Lipid composition of untreated human HT-29 colorectal cancer spheroids (rows 1–261 of 522)

HT-29 is a human colorectal adenocarcinoma cell line that can take on intestinal epithelial features. Here it was grown as three-dimensional spheroids by the liquid overlay method for 14 days without drug. Whole spheroids were lysed, and lipids were extracted and profiled by reversed-phase LC-MS in both ion modes. Amounts were quantified against spiked internal standards and expressed per microgram of protein.

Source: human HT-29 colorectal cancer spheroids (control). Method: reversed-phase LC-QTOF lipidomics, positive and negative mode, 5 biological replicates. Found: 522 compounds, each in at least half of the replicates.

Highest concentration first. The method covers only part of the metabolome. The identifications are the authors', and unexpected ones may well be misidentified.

FA 18:1
FA 18:0
FA 16:0
PC 16:0_16:1
PE P-16:0_18:1
PC 16:0_18:1
PE O-16:1_18:1
PE P-18:0_18:1
PE O-18:1_18:1
PC 18:0_18:1
PC 14:0_16:0
PC 18:1_18:1
PE P-18:0_20:4
SM 18:1;O2/16:0
PC 16:0_16:0
LPC 16:0
PI 18:0_18:1
PC 16:1_18:1
TG 16:0_18:0_18:1
TG 16:0_16:0_18:1
FA 20:4
PE 18:1_18:1
TG 16:0_18:1_18:1
PE P-16:0_20:4
PE 18:0_18:1
PI 16:0_18:1
LPC 18:0
TG 16:0_16:1_18:1
PE 16:0_20:4
PS 18:0_20:4
PS 18:0_16:1
LPC 18:1
TG 14:0_16:0_18:1
PE P-16:0_16:1
PI 18:0_20:4
TG 18:0_18:0_18:1
PE O-16:1_16:1
PE 16:0_18:1
TG 18:0_18:1_18:1
PC 14:0_16:1
PE 16:1_18:1
PE O-18:0_18:1
FA 22:6
Cer 18:1;O2/16:0
PE P-18:0_20:5
PE O-16:1_22:1
PC 14:0_14:0
PE 18:0_20:4
TG 16:0_24:0_18:1
PC O-16:0_18:1
PC O-18:0_18:1
PC 16:1_16:1
TG 16:0_18:1_26:0
FA 16:1
TG 14:0_16:1_18:1
PC O-16:0_16:1
PE O-18:2_18:1
PE P-18:0_22:6
FA 24:0
PE P-20:0_18:1
PC 16:0_17:1
FA 26:0
TG 16:0_22:0_18:1
TG 14:0_16:0_16:1
PC 16:0_18:0
Cer 18:0;O2/16:0
PE P-18:1_18:1
HexCer 44:2;O3
PI 18:0_20:3
PC 16:0_18:2
SM 18:0;O2/16:0
TG 16:1_18:1_18:1
PE 18:1_20:4
PE P-16:0_20:5
TG 18:1_18:1_18:1
PE P-18:0_18:2
TG 14:0_16:0_18:0
LPC 28:0
CAR 18:0
DG O-21:1_14:1
HexCer 18:1;O2/24:0;O
PC 17:0_18:1
LPC 24:0
PS 18:2_18:2
PC 16:0_20:4
PE 16:0_16:1
TG 16:0_18:1_24:1
PE O-18:1_20:3
PE O-22:1_18:1
PE P-16:0_22:6
HexCer 42:0;O3
PS 18:1_18:1
PC 17:1_18:1
Cer 18:0;O2/24:0
PS 22:0_18:1
PE P-20:0_20:4
PI 16:0_16:1
PS 18:0_18:2
TG 14:0_16:0_16:0
SHexCer 34:1;O2
PC O-16:1_18:1
LPC 16:1
FA 20:5
Cer 18:1;O2/24:0
PC 18:1_18:2
PS 24:0_18:1
PE O-20:0_18:1
PE P-18:1_20:4
PC 20:0_18:1
CAR 20:0
FA 20:3
TG 16:1_16:1_18:1
PI 18:1_18:1
DG O-23:1_16:1
PI 18:0_22:6
FA 22:5
TG 16:0_16:0_18:0
LPE O-18:1
TG 26:0_18:1_18:1
PE P-18:0_20:3
PE P-16:0_18:2
PE 18:0_20:5
TG 18:0_18:1_20:1
PC O-18:0_16:0
DG 16:0_18:1
PC 18:0_18:2
PC 18:1_20:4
PI 16:0_20:4
SHexCer 42:0;O3
SHexCer 42:1;O3
PC O-16:0_16:0
PC 26:0_18:1
PE O-16:1_20:3
TG 18:0_18:1_26:0
PS 20:0_18:1
PE O-18:1_17:1
PE 18:1_18:2
PC 18:1_20:1
PC O-32:1
PE P-18:1_16:1
FA 18:2
PC 16:1_18:2
PC O-18:1_18:1
PE P-22:0_18:1
CAR 16:0
DG 18:1_18:1
PC 16:0_18:3
PC O-16:0_14:0
PE P-18:0_17:1
FA 14:0
PC 36:3
PE O-24:1_18:1
PC 18:0_20:4
PE O-18:1_18:3
PE 16:1_16:1
PA 18:0_18:1
PC O-16:1_16:1
SM 18:0;O2/14:0
PE O-24:2_18:1
TG 16:0_18:1_22:6
PE O-18:1_16:0
PC 16:0_14:1
FA 22:0
CAR 22:0
PC O-16:1_16:0
PE P-16:0_20:3
TG 14:0_14:0_16:0
PI 16:1_18:1
DG 16:1_18:1
PI 18:0_22:4
TG 16:0_17:0_18:1
PE O-18:2_16:1
PE 18:1_20:5
Cer 18:0;O3/24:0(2OH)
TG 16:0_17:1_18:1
PI 18:0_22:5
DG 18:0_18:1
PI 38:3
PC 15:0_16:0
PE 14:0_16:1
PC O-37:9
TG 15:0_17:0_17:1
FA 20:0
FA 28:0
PC 16:0_22:6
TG 12:0_16:1_18:1
FA 22:4
SHexCer 42:1;O2
PE P-18:1_18:2
PE P-17:0_18:1
PS 40:6
PE P-15:0_18:1
PC O-37:8
PC 35:1
FA 26:1
TG 16:0_18:1_20:4
FA 30:0
PE P-18:0_16:0
SM 18:0;O2/24:0
PE P-18:0_22:5
PC O-14:1_16:0
HexCer 18:0;O3/24:0(2OH)
FA 20:1
TG 16:0_18:0_18:0
TG 16:0_25:0_18:1
PC 18:1_20:3
TG 12:0_14:0_18:1
PE O-16:1_16:0
Cer 18:1;O2/24:0;O
PE P-22:1_18:1
PI 36:3
PC 15:0_16:1
PI 38:6
HexCer 40:0;O3
Cer 18:1;O2/24:1
PE O-20:1_22:6
TG 18:0_17:1_18:1
PC 18:0_20:1
Cer 18:1;O2/22:0
HexCer 42:0;O2
PE P-24:1_18:1
TG 16:0_16:0_22:6
PC O-24:0_18:1
PC O-20:0_18:1
FA 24:1
PA 18:1_18:1
HexCer 18:1;O2/22:0;O
LPE O-16:1
TG 18:1_18:1_24:1
TG 18:1_18:1_20:1
PC 34:3
PI 18:1_20:4
PE P-18:1_20:1
SM 18:1;O2/24:1
DG 14:0_18:1
TG 16:0_16:1_25:0
TG 16:0_16:1_17:1
PE O-18:2_20:5
TG 18:0_18:1_20:4
PC 32:0
CAR 24:0
PC O-16:1_20:4
PE O-24:2_20:4
PI 38:5
LPE 20:4
PE 16:0_22:6
PC 18:0_20:3
PC O-22:1_18:0
PC 26:0_16:1
TG 16:0_18:0_22:6
PC 20:3_20:3
TG 18:1_18:1_20:4
PC 18:0_18:0
PE 24:0_18:1
FA 32:0
PG 16:0_18:1
TG 16:1_18:1_25:0
PC 29:0
SM 18:1;O2/22:0
HexCer 18:1;O2/16:0
PC 18:1_22:6

Free C18 and C16 fatty acids lead the list, followed by saturated and monounsaturated phosphatidylcholines such as PC 16:0_16:1 and PC 16:0_18:1. Plasmalogen and ether PE species (PE P-16:0_18:1, PE P-18:0_18:1, PE O-18:1_18:1) are also prominent. Hexosylceramides and sulfatides are detected further down.